Title: Pseudomonas aeruginosa Probable aminotransferase (PA3659) [Q9HXY0]

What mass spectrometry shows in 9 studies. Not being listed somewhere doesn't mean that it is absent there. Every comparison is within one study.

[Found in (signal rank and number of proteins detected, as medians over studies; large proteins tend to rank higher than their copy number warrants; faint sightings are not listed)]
• cultured cells (Pseudomonas aeruginosa with Pseudomonas phage phiKZ)	#740 of 3000 (2 studies, 610 to 880)
• cultured cells	#860 of 3300 (7 studies, 520 to 1800)
• cultured cells (Pseudomonas aeruginosa with Pseudomonas phage WCHPA-P1)	#1200 of 3400 (1 study)
• intracellular in epithelial cells (Pseudomonas aeruginosa with Homo sapiens)	#2400 of 4200 (1 study)

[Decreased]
• carbenicillin (4 h) vs untreated 4 h control [Pseudomonas aeruginosa clinical isolate LESB58 grown in cation-adjusted Mueller-Hinton broth]: 1.8× (n=4)